# GAD1, Glutamate decarboxylase 1, Arabidopsis thaliana

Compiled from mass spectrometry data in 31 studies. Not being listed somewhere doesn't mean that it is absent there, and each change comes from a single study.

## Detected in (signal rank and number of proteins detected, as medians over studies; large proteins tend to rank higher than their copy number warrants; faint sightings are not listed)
cell suspension culture: rank 88 of 4800 (1 study)
root: rank 170 of 4800 (7 studies, 140 to 490)
cultured cells: rank 270 of 3500 (3 studies, 82 to 700)
whole plant: rank 620 of 4300 (2 studies, 500 to 740)
seedling: rank 1100 of 4000 (13 studies, middle half 720 to 1600)
shoot: rank 1700 of 6000 (3 studies, 460 to 1900)
seedling (Arabidopsis thaliana with Actinacidiphila bryophytorum): rank 1600 of 2400 (1 study)

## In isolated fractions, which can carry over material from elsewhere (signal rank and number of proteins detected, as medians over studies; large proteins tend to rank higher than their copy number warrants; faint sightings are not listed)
hypocotyl, cytosol: rank 200 of 2900 (1 study)
cell suspension culture, soluble fraction: rank 360 of 6000 (1 study)
cotyledon, soluble fraction: rank 320 of 1800 (1 study)

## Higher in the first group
roots of Arabidopsis thaliana seedlings; G. diazotrophicus PAL5 volatiles (21 days) vs no volatiles: 3.5-fold (n=3)
seeds of Arabidopsis thaliana accession Col-0; imbibed (48 h) vs after-ripened seeds, monosomal fraction: quantified only in Col IM mono (n=3)
6-day-old Arabidopsis thaliana Col-0 seedlings; lincomycin vs untreated, in Col-0: 2.3-fold (n=3)
6-day-old Arabidopsis thaliana gun1-102 mutant seedlings; lincomycin vs untreated, in gun1-102 mutant: 2-fold (n=3)
Arabidopsis thaliana Col-0 plants; nitrogen starvation vs control with nitrogen: 2.3-fold (n=4)
Arabidopsis thaliana plants; nitrogen starvation vs control with nitrogen, in atg5 knockout: 2.2-fold (n=4)
Arabidopsis thaliana plants; nitrogen starvation vs control with nitrogen, in atg7 knockout: 2.2-fold (n=4)
Arabidopsis thaliana plants; nitrogen starvation vs control with nitrogen, in atg8 nine-gene mutant: 1.9-fold (n=4)

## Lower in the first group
rosette leaves of 7-week-old Arabidopsis thaliana Col-0 plants grown in short days; gnat7 knockout vs wild type: 1.9-fold (n=4)
roots of 14-day-old Arabidopsis thaliana seedlings grown on MS Gelzan plates; proUBQ10::sfGFP-MfnG (OMY-producing) vs wild type: 1.6-fold (n=3)
axenic Arabidopsis thaliana seedlings grown in vitro for 24 days; chs5 mutant vs Col-0 wild type, both mock-inoculated: 1.9-fold (n=3)
shoots of Arabidopsis thaliana seedlings; 48 h phosphate resupply vs continued phosphate starvation: 1.5-fold (n=4)
Arabidopsis thaliana cell suspension cultures; light-grown vs dark-grown: 1.7-fold (n=4)

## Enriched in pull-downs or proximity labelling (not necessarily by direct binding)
anti-GFP pull-downs from nucleus-enriched extracts of 10-day-old Arabidopsis thaliana seedlings; ACINUS-VENUS-TurboID pull-down vs YFP-TurboID control pull-down: quantified only in ACINUS bait (n=3)

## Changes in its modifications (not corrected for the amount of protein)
S13 phosphorylation (Q42521): Arabidopsis thaliana suspension cell cultures; phosphate vs phosphate-starved: 43-fold higher (n=4)
S13 phosphorylation (Q42521): Arabidopsis thaliana suspension cell cultures; phosphite vs phosphate-starved: 30-fold higher (n=3)
S16 phosphorylation (Q42521): Arabidopsis thaliana suspension cell cultures; phosphate vs phosphate-starved: quantified only in phosphate (n=4)
S16 phosphorylation (Q42521): Arabidopsis thaliana suspension cell cultures; phosphate vs phosphite: 6.1-fold higher (n=3)
S4 phosphorylation (Q42521): Arabidopsis thaliana suspension cell cultures; phosphate vs phosphate-starved: 73-fold higher (n=4)
S8 phosphorylation (Q42521): Arabidopsis thaliana suspension cell cultures; phosphate vs phosphate-starved: 230-fold higher (n=4)
S8 phosphorylation (Q42521): Arabidopsis thaliana suspension cell cultures; phosphite vs phosphate-starved: 51-fold higher (n=3)